Polar metabolites in quadriceps muscle of vehicle-treated male DBA/2J-mdx mice

These are water-soluble metabolites extracted from the quadriceps of mdx mice on the DBA/2J background. The mdx mouse lacks dystrophin and models Duchenne muscular dystrophy, and the DBA/2J background gives a more severe disease than the original strain. The animals received vehicle injections for four weeks as controls in a prednisone study, and muscle was taken 48 hours after the last injection.

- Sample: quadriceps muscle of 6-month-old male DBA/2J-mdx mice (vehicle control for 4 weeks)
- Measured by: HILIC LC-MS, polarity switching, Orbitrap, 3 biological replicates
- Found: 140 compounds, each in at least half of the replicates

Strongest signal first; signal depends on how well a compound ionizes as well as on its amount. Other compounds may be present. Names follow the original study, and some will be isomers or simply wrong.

Creatine; Spermine; Malic acid; Lactic acid; Carnitine; Citric acid; Choline; Spermidine; Glutamine; Betaine; IMP; Arginine; Glutamic acid; Succinic acid; Alanine; Nicotinamide.
Proline; Glucose 6-phosphate; Histidine; 3-Phosphoglyceric acid; Lysine; Phosphoenolpyruvic acid; Leucine; Hydroxypropionic acid; Glutathione; N-Acetylaspartic acid; Fumaric acid; Valine; Adenine; Aspartic acid; Phenylalanine; Threonine.
Homoserine; 2-Hydroxyglutaric acid; Glycerol 3-phosphate; cis-Aconitic acid; Phosphorylcholine; Citrulline; Fructose 1-phosphate; Glyceric acid; Xanthine; Creatinine; Fructose 6-phosphate; Methionine; ADP; Pantothenic acid; Galactonic acid; Serine.
Tyrosine; Glycine; Glyceraldehyde 3-phosphate; 1,3-Bisphosphoglyceric acid; Inosine; Pyruvic acid; AMP; Asparagine; 5-Aminolevulinic acid; Isoleucine; Ribose 1,5-bisphosphate; Tryptophan; 2-Oxoglutaric acid; Acetoacetic acid; ATP; Fructose 1,6-bisphosphate.
N-Acetylaspartylglutamic acid; NAD+; GMP; UMP; Allantoin; Gluconic acid; Cytosine; 4-Hydroxyproline; 2-Oxobutanoic acid; Dihydroxyacetone phosphate; Glutathione disulfide; S-Adenosylmethionine; 2-Oxoisovaleric acid; CMP; Putrescine; Uracil.
Adenosine; Uridine; Ornithine; GABA; Glucosamine 6-phosphate; Thiamine; Orotic acid; Levulinic acid; UDP-N-acetylglucosamine; NADH; Glucosamine 1-phosphate; Cytidine; Succinic semialdehyde; 6-Phosphogluconic acid; Erythrose 4-phosphate; UDP.
Gluconolactone; N-Acetylalanine; Octopamine; Sedoheptulose 7-phosphate; UDP-glucose; CDP; Dopamine; Thymidine; Tyramine; Argininosuccinic acid; Cysteine; Serotonin; UTP; Adenylosuccinic acid; NADP+; Mevalonic acid.
FAD; N-Acetylglucosamine 6-phosphate; Phosphocreatine; GTP; Tryptamine; GDP; AICAR; Phenylethylamine; dCDP; Guanine; Thymine; Carbamoyl phosphate; Guanosine; Cystathionine; Kynurenine; ADP-glucose.
Carbamoylaspartic acid; Uric acid; Norepinephrine; Oxaloacetic acid; Phosphoserine; Epinephrine; N-Acetylgalactosamine; 2,3-Bisphosphoglyceric acid; N-Methyltryptamine; FMN: found in 2 of 3; IDP; Homocysteine: found in 2 of 3.

Creatine leads the list, followed by spermine, malate, lactate, carnitine and citrate; creatine, carnitine, lactate and the citric acid cycle intermediates malate and citrate fit skeletal muscle energy metabolism. Phosphocreatine ranks far below creatine, which often reflects loss of the labile phosphate during extraction.